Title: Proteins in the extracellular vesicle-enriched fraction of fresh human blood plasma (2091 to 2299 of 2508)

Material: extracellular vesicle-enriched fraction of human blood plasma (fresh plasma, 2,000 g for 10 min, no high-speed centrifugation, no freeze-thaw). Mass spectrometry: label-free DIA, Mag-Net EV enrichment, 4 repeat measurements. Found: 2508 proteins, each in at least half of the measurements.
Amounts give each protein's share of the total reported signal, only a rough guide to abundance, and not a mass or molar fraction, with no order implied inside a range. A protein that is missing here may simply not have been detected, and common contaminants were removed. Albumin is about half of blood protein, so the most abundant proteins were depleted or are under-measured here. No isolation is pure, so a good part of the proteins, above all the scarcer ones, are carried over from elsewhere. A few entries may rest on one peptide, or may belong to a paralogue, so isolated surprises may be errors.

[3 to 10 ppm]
ACAA1 (3-ketoacyl-CoA thiolase, peroxisomal) [P09110]	usual location: peroxisome
ACAP2 (Arf-GAP with coiled-coil, ANK repeat and PH domain-containing protein 2) [Q15057]	usual location: cell membrane and endosome membrane
ACOT1 (Acyl-coenzyme A thioesterase 1) [Q86TX2]	usual location: cytoplasm and cytosol
ADAMTS13 (A disintegrin and metalloproteinase with thrombospondin motifs 13) [Q76LX8]	usual location: secreted
ADAMTSL2 (ADAMTS-like protein 2) [Q86TH1]	usual location: secreted
ADIPOQ (Adiponectin) [Q15848]	usual location: secreted
ADRM1 (Proteasomal ubiquitin receptor ADRM1) [Q16186]	usual location: cytoplasm and nucleus
AGO2 (Protein argonaute-2) [Q9UKV8]	usual location: cytoplasm and p-body
AKAP13 (A-kinase anchor protein 13) [Q12802]	usual location: cytoplasm and cytosol
ANKS1A (Ankyrin repeat and SAM domain-containing protein 1A) [Q92625]	usual location: cytoplasm and cell projection
ANTXR2 (Anthrax toxin receptor 2) [P58335]	usual location: cell membrane and endoplasmic reticulum
ANXA1 (Annexin A1) [P04083]	usual location: nucleus and cytoplasm
ANXA2 (Annexin A2) [P07355]	usual location: secreted and extracellular space
APOL2 (Apolipoprotein L2) [Q9BQE5]	usual location: cytoplasm
APOO (MICOS complex subunit MIC26) [Q9BUR5]	usual location: mitochondrion and secreted
ARF6 (ADP-ribosylation factor 6) [P62330]	usual location: cytoplasm and cytosol
ARFGAP1 (ADP-ribosylation factor GTPase-activating protein 1) [Q8N6T3]	usual location: cytoplasm and Golgi
ARHGAP25 (Rho GTPase-activating protein 25) [P42331]
ARL1 (ADP-ribosylation factor-like protein 1) [P40616]	usual location: Golgi and membrane
ARMC8 (Armadillo repeat-containing protein 8) [Q8IUR7]	usual location: nucleus and cytoplasm
ATG7 (Ubiquitin-like modifier-activating enzyme ATG7) [O95352]	usual location: cytoplasm and preautophagosomal structure
BABAM1 (BRISC and BRCA1-A complex member 1) [Q9NWV8]	usual location: cytoplasm and nucleus
BCL2L13 (Bcl-2-like protein 13) [Q9BXK5]	usual location: mitochondrion and nucleus
BCR (Breakpoint cluster region protein) [P11274]	usual location: postsynaptic density and cell projection
BICD2 (Protein bicaudal D homolog 2) [Q8TD16]	usual location: Golgi and cytoplasm
BIRC6 (Dual E2 ubiquitin-conjugating enzyme/E3 ubiquitin-protein ligase BIRC6) [Q9NR09]	usual location: Golgi and endosome
BORCS6 (BLOC-1-related complex subunit 6) [Q96GS4]	usual location: lysosome
BRI3BP (BRI3-binding protein) [Q8WY22]	usual location: mitochondrion
C2CD5 (C2 domain-containing protein 5) [Q86YS7]	usual location: cytoplasmic vesicle membrane and cytoplasm
CAMK1 (Calcium/calmodulin-dependent protein kinase type 1) [Q14012]	usual location: cytoplasm and nucleus
CAMK2D (Calcium/calmodulin-dependent protein kinase type II subunit delta) [Q13557]	usual location: cell membrane and sarcolemma
CAMK4 (Calcium/calmodulin-dependent protein kinase type IV) [Q16566]	usual location: cytoplasm and nucleus
CCDC47 (PAT complex subunit CCDC47) [Q96A33]	usual location: endoplasmic reticulum and rough endoplasmic reticulum membrane
CCNDBP1 (Cyclin-D1-binding protein 1) [O95273]	usual location: cytoplasm and nucleus
CEP131 (Centrosomal protein of 131 kDa) [Q9UPN4]	usual location: cytoplasm and cytoskeleton
CEP290 (Centrosomal protein of 290 kDa) [O15078]	usual location: cytoplasm and cytoskeleton
CFP (Properdin) [P27918]	usual location: secreted
CHCHD4 (Mitochondrial intermembrane space import and assembly protein 40) [Q8N4Q1]	usual location: mitochondrion
CLDN5 (Claudin-5) [O00501]	usual location: cell junction and tight junction
COX6B1 (Cytochrome c oxidase subunit 6B1) [P14854]	usual location: mitochondrion
CPNE3 (Copine-3) [O75131]	usual location: nucleus and cytoplasm
CPOX (Oxygen-dependent coproporphyrinogen-III oxidase, mitochondrial) [P36551]	usual location: mitochondrion
CUL2 (Cullin-2) [Q13617]	usual location: nucleus
CYLD (Ubiquitin carboxyl-terminal hydrolase CYLD) [Q9NQC7]	usual location: cytoplasm and perinuclear region
DCAF11 (DDB1- and CUL4-associated factor 11) [Q8TEB1]
DDX1 (ATP-dependent RNA helicase DDX1) [Q92499]	usual location: nucleus and cytoplasm
DGKZ (Diacylglycerol kinase zeta) [Q13574]	usual location: nucleus and cytoplasm
DHX29 (ATP-dependent RNA helicase DHX29) [Q7Z478]	usual location: cytoplasm
DHX38 (Pre-mRNA-splicing factor ATP-dependent RNA helicase PRP16) [Q92620]	usual location: nucleus
DMAP1 (DNA methyltransferase 1-associated protein 1) [Q9NPF5]	usual location: nucleus and cytoplasm
DNAJB2 (DnaJ homolog subfamily B member 2) [P25686]	usual location: cytoplasm and nucleus
DTD1 (D-aminoacyl-tRNA deacylase 1) [Q8TEA8]	usual location: nucleus and cytoplasm
DYNC1LI2 (Cytoplasmic dynein 1 light intermediate chain 2) [O43237]	usual location: cytoplasm and cytoskeleton
ECI2 (Enoyl-CoA delta isomerase 2) [O75521]	usual location: mitochondrion and peroxisome
EIF4E (Eukaryotic translation initiation factor 4E) [P06730]	usual location: cytoplasm and p-body
ELMOD2 (ELMO domain-containing protein 2) [Q8IZ81]
EMC2 (ER membrane protein complex subunit 2) [Q15006]	usual location: endoplasmic reticulum
ERGIC3 (Endoplasmic reticulum-Golgi intermediate compartment protein 3) [Q9Y282]	usual location: endoplasmic reticulum and Golgi
FAM98A (Protein FAM98A) [Q8NCA5]
FARSB (Phenylalanine--tRNA ligase beta subunit) [Q9NSD9]	usual location: cytoplasm
FASTKD5 (FAST kinase domain-containing protein 5, mitochondrial) [Q7L8L6]	usual location: mitochondrion
FGL1 (Fibrinogen-like protein 1) [Q08830]	usual location: secreted
FKBP8 (Peptidyl-prolyl cis-trans isomerase FKBP8) [Q14318]	usual location: mitochondrion
FMOD (Fibromodulin) [Q06828]	usual location: secreted and extracellular space
FRYL (Protein furry homolog-like) [O94915]
GCC2 (GRIP and coiled-coil domain-containing protein 2) [Q8IWJ2]	usual location: cytoplasm and Golgi
GFOD1 (Glucose-fructose oxidoreductase domain-containing protein 1) [Q9NXC2]	usual location: secreted
GFPT1 (Glutamine--fructose-6-phosphate aminotransferase [isomerizing] 1) [Q06210]
GGH (Gamma-glutamyl hydrolase) [Q92820]	usual location: secreted and extracellular space
GIT2 (ARF GTPase-activating protein GIT2) [Q14161]
GK/GK3 (Glycerol kinase) [P32189]	usual location: mitochondrion and nucleus
GOLT1B (Vesicle transport protein GOT1B) [Q9Y3E0]	usual location: Golgi
GPR107 (Protein GPR107) [Q5VW38]	usual location: cell membrane and Golgi
HARS1 (Histidine--tRNA ligase, cytoplasmic) [P12081]	usual location: cytoplasm
HBG2 (Hemoglobin subunit gamma-2) [P69892]
HDGFL2 (Hepatoma-derived growth factor-related protein 2) [Q7Z4V5]	usual location: nucleus and cytoplasm
HGFAC (Hepatocyte growth factor activator serine protease) [Q04756]	usual location: secreted
HSP90AB2P (Putative heat shock protein HSP 90-beta 2) [Q58FF8]	usual location: cytoplasm
HSP90AB3P (Putative heat shock protein HSP 90-beta-3) [Q58FF7]	usual location: cytoplasm
HTRA1 (Serine protease HTRA1) [Q92743]	usual location: cell membrane and secreted
IGHV2-5 (Immunoglobulin heavy variable 2-5) [P01817]	usual location: secreted and cell membrane
IGKV6D-21/IGKV6D-41 (Immunoglobulin kappa variable 6D-21) [A0A0A0MT36]	usual location: secreted and cell membrane
IGLV4-69 (Immunoglobulin lambda variable 4-69) [A0A075B6H9]	usual location: secreted and cell membrane
IPO9 (Importin-9) [Q96P70]	usual location: cytoplasm and nucleus
IRS2 (Insulin receptor substrate 2) [Q9Y4H2]	usual location: cytoplasm and cytosol
ITSN2 (Intersectin-2) [Q9NZM3]	usual location: cytoplasm
LARP1 (La-related protein 1) [Q6PKG0]	usual location: cytoplasm and cytoplasmic granule
LMBRD2 (G-protein coupled receptor-associated protein LMBRD2) [Q68DH5]	usual location: cell membrane
LPGAT1 (Acyl-CoA:lysophosphatidylglycerol acyltransferase 1) [Q92604]	usual location: endoplasmic reticulum
LSM3 (U6 snRNA-associated Sm-like protein LSm3) [P62310]	usual location: nucleus
LYST (Lysosomal-trafficking regulator) [Q99698]	usual location: cytoplasm
MAX (Protein max) [P61244]	usual location: nucleus and cell projection
MCCC1 (Methylcrotonoyl-CoA carboxylase subunit alpha, mitochondrial) [Q96RQ3]	usual location: mitochondrion
MESD (LRP chaperone MESD) [Q14696]	usual location: endoplasmic reticulum
MIA3 (Transport and Golgi organization protein 1 homolog) [Q5JRA6]	usual location: endoplasmic reticulum
MICAL3 ([F-actin]-monooxygenase MICAL3) [Q7RTP6]	usual location: cytoplasm and cell cortex
MTOR (Serine/threonine-protein kinase mTOR) [P42345]	usual location: lysosome and endoplasmic reticulum
MTX1 (Metaxin-1) [Q13505]	usual location: membrane and mitochondrion
MYCBP2 (E3 ubiquitin-protein ligase MYCBP2) [O75592]	usual location: nucleus and cell projection
NAA10 (N-alpha-acetyltransferase 10) [P41227]	usual location: cytoplasm and nucleus
NBAS (NBAS subunit of NRZ tethering complex) [A2RRP1]	usual location: cytoplasm and endoplasmic reticulum
NCLN (BOS complex subunit NCLN) [Q969V3]	usual location: endoplasmic reticulum
NDUFA7 (NADH dehydrogenase [ubiquinone] 1 alpha subcomplex subunit 7) [O95182]	usual location: mitochondrion
NDUFS2 (NADH dehydrogenase [ubiquinone] iron-sulfur protein 2, mitochondrial) [O75306]	usual location: mitochondrion
NDUFS4 (NADH dehydrogenase [ubiquinone] iron-sulfur protein 4, mitochondrial) [O43181]	usual location: mitochondrion
NDUFS5 (NADH dehydrogenase [ubiquinone] iron-sulfur protein 5) [O43920]	usual location: mitochondrion
NEMF (Ribosome quality control complex subunit NEMF) [O60524]	usual location: cytoplasm and cytosol
NEO1 (Neogenin) [Q92859]	usual location: cell membrane
NFKB1 (Nuclear factor NF-kappa-B p105 subunit) [P19838]	usual location: cytoplasm and nucleus
NUDC (Nuclear migration protein nudC) [Q9Y266]	usual location: cytoplasm and cytoskeleton
OPHN1 (Oligophrenin-1) [O60890]	usual location: postsynapse and presynapse
OR4C6 (Olfactory receptor 4C6) [Q8NH72]	usual location: cell membrane
OSTF1 (Osteoclast-stimulating factor 1) [Q92882]	usual location: cytoplasm
OTUB1 (Ubiquitin thioesterase OTUB1) [Q96FW1]	usual location: cytoplasm
PCDH12 (Protocadherin-12) [Q9NPG4]	usual location: cell membrane and cell junction
PCOLCE (Procollagen C-endopeptidase enhancer 1) [Q15113]	usual location: secreted
PDCD4 (Programmed cell death protein 4) [Q53EL6]	usual location: nucleus and cytoplasm
PDK3 ([Pyruvate dehydrogenase (acetyl-transferring)] kinase isozyme 3, mitochondrial) [Q15120]	usual location: mitochondrion
PELO (Protein pelota homolog) [Q9BRX2]	usual location: cytoplasm
PEX19 (Peroxisomal biogenesis factor 19) [P40855]	usual location: cytoplasm and peroxisome
PIANP (PILR alpha-associated neural protein) [Q8IYJ0]	usual location: membrane
PICALM (Phosphatidylinositol-binding clathrin assembly protein) [Q13492]	usual location: cell membrane and membrane
PIK3C3 (Phosphatidylinositol 3-kinase catalytic subunit type 3) [Q8NEB9]	usual location: midbody and late endosome
PKHD1L1 (Fibrocystin-L) [Q86WI1]	usual location: membrane and cell projection
PLIN1 (Perilipin-1) [O60240]	usual location: endoplasmic reticulum and lipid droplet
PLXDC1 (Plexin domain-containing protein 1) [Q8IUK5]	usual location: secreted and cell membrane
PMPCA (Mitochondrial-processing peptidase subunit alpha) [Q10713]	usual location: mitochondrion
PRH1 (Salivary acidic proline-rich phosphoprotein 1/2) [P02810]	usual location: secreted
PRPS2 (Ribose-phosphate pyrophosphokinase 2) [P11908]
PRPSAP2 (Phosphoribosyl pyrophosphate synthase-associated protein 2) [O60256]
PTGR3 (Prostaglandin reductase 3) [Q8N4Q0]	usual location: peroxisome
PTMS (Parathymosin) [P20962]
PTPN11 (Tyrosine-protein phosphatase non-receptor type 11) [Q06124]	usual location: cytoplasm and nucleus
PTPN18 (Tyrosine-protein phosphatase non-receptor type 18) [Q99952]	usual location: nucleus and cytoplasm
PTPN23 (Tyrosine-protein phosphatase non-receptor type 23) [Q9H3S7]	usual location: nucleus and cytoplasm
PYGM (Glycogen phosphorylase, muscle form) [P11217]
RAB12 (Ras-related protein Rab-12) [Q6IQ22]	usual location: recycling endosome membrane and lysosome
RAB4A (Ras-related protein Rab-4A) [P20338]	usual location: membrane and cytoplasm
RABEP1 (Rab GTPase-binding effector protein 1) [Q15276]	usual location: cytoplasm and early endosome
RALBP1 (RalA-binding protein 1) [Q15311]	usual location: cell membrane and cytoplasm
RALGAPB (Ral GTPase-activating protein subunit beta) [Q86X10]
RCN3 (Reticulocalbin-3) [Q96D15]	usual location: endoplasmic reticulum
RGS10 (Regulator of G-protein signaling 10) [O43665]	usual location: cytoplasm and cytosol
RNF170 (E3 ubiquitin-protein ligase RNF170) [Q96K19]	usual location: endoplasmic reticulum
RPL11 (Large ribosomal subunit protein uL5) [P62913]	usual location: nucleus and nucleolus
RPS16 (Small ribosomal subunit protein uS9) [P62249]	usual location: cytoplasm and nucleus
RPSA2/RPSA (Small ribosomal subunit protein uS2B) [A0A8I5KQE6]	usual location: cell membrane and cytoplasm
RXRB (Retinoic acid receptor RXR-beta) [P28702]	usual location: nucleus and cytoplasm
SARS2 (Serine--tRNA ligase, mitochondrial) [Q9NP81]	usual location: mitochondrion
SCFD2 (Sec1 family domain-containing protein 2) [Q8WU76]
SEC61A1 (Protein transport protein Sec61 subunit alpha isoform 1) [P61619]	usual location: endoplasmic reticulum
SEPTIN5 (Septin-5) [Q99719]	usual location: cytoplasm and cytoskeleton
SH3BP5L (SH3 domain-binding protein 5-like) [Q7L8J4]
SIDT1 (SID1 transmembrane family member 1) [Q9NXL6]	usual location: membrane
SLC39A7 (Zinc transporter SLC39A7) [Q92504]	usual location: endoplasmic reticulum and Golgi
SLC3A2 (Amino acid transporter heavy chain SLC3A2) [P08195]	usual location: apical cell membrane and cell membrane
SLC67A1 (Solute carrier family 67 member A1) [Q96BI1]	usual location: apical cell membrane
SLC6A6 (Sodium- and chloride-dependent taurine transporter) [P31641]	usual location: cell membrane
SNX3 (Sorting nexin-3) [O60493]	usual location: early endosome and cytoplasmic vesicle
SNX5 (Sorting nexin-5) [Q9Y5X3]	usual location: endosome and early endosome
SPTBN2 (Spectrin beta chain, non-erythrocytic 2) [O15020]	usual location: cytoplasm and cytoskeleton
SPTLC2 (Serine palmitoyltransferase 2) [O15270]	usual location: endoplasmic reticulum
STX6 (Syntaxin-6) [O43752]	usual location: Golgi and recycling endosome membrane
SUCLG2 (Succinate--CoA ligase [GDP-forming] subunit beta, mitochondrial) [Q96I99]	usual location: mitochondrion
SUSD3 (Sushi domain-containing protein 3) [Q96L08]	usual location: cell membrane
TAPT1 (Transmembrane anterior posterior transformation protein 1 homolog) [Q6NXT6]	usual location: cytoplasm and cytoskeleton
TARDBP (TAR DNA-binding protein 43) [Q13148]	usual location: nucleus and cytoplasm
TEC (Tyrosine-protein kinase Tec) [P42680]	usual location: cytoplasm and cell membrane
TMCO1 (Calcium load-activated calcium channel) [Q9UM00]	usual location: endoplasmic reticulum and Golgi
TMED7 (Transmembrane emp24 domain-containing protein 7) [Q9Y3B3]	usual location: endoplasmic reticulum and Golgi
TMEM165 (Putative divalent cation/proton antiporter TMEM165) [Q9HC07]	usual location: Golgi
TMPO (Lamina-associated polypeptide 2, isoform alpha) [P42166]	usual location: nucleus and chromosome
TOMM22 (Mitochondrial import receptor subunit TOM22 homolog) [Q9NS69]	usual location: mitochondrion
TRAPPC11 (Trafficking protein particle complex subunit 11) [Q7Z392]	usual location: Golgi
TRAPPC12 (Trafficking protein particle complex subunit 12) [Q8WVT3]	usual location: endoplasmic reticulum and nucleus
TRAPPC8 (Trafficking protein particle complex subunit 8) [Q9Y2L5]	usual location: Golgi
TRIM56 (E3 ubiquitin-protein ligase TRIM56) [Q9BRZ2]	usual location: cytoplasm
TSPAN14 (Tetraspanin-14) [Q8NG11]	usual location: cell membrane
UBAC2 (Ubiquitin-associated domain-containing protein 2) [Q8NBM4]	usual location: endoplasmic reticulum
UFL1 (E3 UFM1-protein ligase 1) [O94874]	usual location: endoplasmic reticulum and cytoplasm
VPS33B (Vacuolar protein sorting-associated protein 33B) [Q9H267]	usual location: late endosome membrane and lysosome
VPS41 (Vacuolar protein sorting-associated protein 41 homolog) [P49754]	usual location: endosome membrane and late endosome membrane
WARS1 (Tryptophan--tRNA ligase, cytoplasmic) [P23381]	usual location: cytoplasm
WASF3 (Actin-binding protein WASF3) [Q9UPY6]	usual location: cytoplasm and cytoskeleton
WASHC4 (WASH complex subunit 4) [Q2M389]	usual location: early endosome
WDR13 (WD repeat-containing protein 13) [Q9H1Z4]	usual location: nucleus
XRCC6 (X-ray repair cross-complementing protein 6) [P12956]	usual location: nucleus and chromosome

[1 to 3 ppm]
ANXA4 (Annexin A4) [P09525]	usual location: zymogen granule membrane
ARG1 (Arginase-1) [P05089]	usual location: cytoplasm and cytoplasmic granule
ATAD3A (ATPase family AAA domain-containing protein 3A) [Q9NVI7]	usual location: mitochondrion
ATP6AP2 (Renin receptor) [O75787]	usual location: endoplasmic reticulum and lysosome
BLOC1S2 (Biogenesis of lysosome-related organelles complex 1 subunit 2) [Q6QNY1]	usual location: cytoplasm and cytoskeleton
CARD9 (Caspase recruitment domain-containing protein 9) [Q9H257]	usual location: cytoplasm
CDK5RAP2 (CDK5 regulatory subunit-associated protein 2) [Q96SN8]	usual location: cytoplasm and cytoskeleton
FAT1 (Protocadherin Fat 1) [Q14517]	usual location: cell membrane and nucleus
G3BP2 (Ras GTPase-activating protein-binding protein 2) [Q9UN86]	usual location: cytoplasm and stress granule
HECTD4 (Probable E3 ubiquitin-protein ligase HECTD4) [Q9Y4D8]	usual location: membrane
IGHV3-49 (Immunoglobulin heavy variable 3-49) [A0A0A0MS15]	usual location: secreted and cell membrane
KIF11 (Kinesin-like protein KIF11) [P52732]	usual location: cytoplasm and cytoskeleton
LAMA4 (Laminin subunit alpha-4) [Q16363]	usual location: secreted and extracellular space
LMF1 (Lipase maturation factor 1) [Q96S06]	usual location: endoplasmic reticulum
LPIN2 (Phosphatidate phosphatase LPIN2) [Q92539]	usual location: nucleus and cytoplasm
MARK3 (MAP/microtubule affinity-regulating kinase 3) [P27448]	usual location: cell membrane and cell projection
MTM1 (Myotubularin) [Q13496]	usual location: cytoplasm and cell membrane
PTK2B (Protein-tyrosine kinase 2-beta) [Q14289]	usual location: cytoplasm and perinuclear region
RBM8A (RNA-binding protein 8A) [Q9Y5S9]	usual location: nucleus and cytoplasm
RNASEL (2-5A-dependent ribonuclease) [Q05823]	usual location: cytoplasm and mitochondrion
SAV1 (Protein salvador homolog 1) [Q9H4B6]	usual location: nucleus and cytoplasm
TIMM17B (Mitochondrial import inner membrane translocase subunit Tim17-B) [O60830]	usual location: mitochondrion